**2,8-Dihydroxyquinoline**

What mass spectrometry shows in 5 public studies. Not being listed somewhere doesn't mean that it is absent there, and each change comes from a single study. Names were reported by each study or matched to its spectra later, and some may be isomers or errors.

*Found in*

  blood plasma (Bos taurus); 1 study
  uterine fluid (Bos taurus); 1 study
  duodenum (Canis lupus familiaris); 1 study
  ileum (Canis lupus familiaris); 1 study
  colon (Canis lupus familiaris); 1 study
  rectum (Canis lupus familiaris); 1 study
  feces (Felis catus); 1 study
  blood serum (Homo sapiens); 1 study

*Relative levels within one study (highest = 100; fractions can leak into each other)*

  Canis lupus familiaris: ileum 100, colon 27, rectum 26, duodenum 10

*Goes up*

  clindamycin with placebo (days 26-28) vs baseline, in feces of healthy adult domestic shorthair cats: 3x (n=8)
  clindamycin with placebo (end of 21-day treatment) vs baseline, in feces of healthy adult domestic shorthair research cats: 4.3x (n=4)
  clindamycin with synbiotic (end of 21-day treatment) vs baseline, in feces of healthy adult domestic shorthair research cats: 6.9x (n=7)

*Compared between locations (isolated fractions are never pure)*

  ileum vs duodenum, in intestinal contents of healthy adult dogs: 7.6x higher (n=6)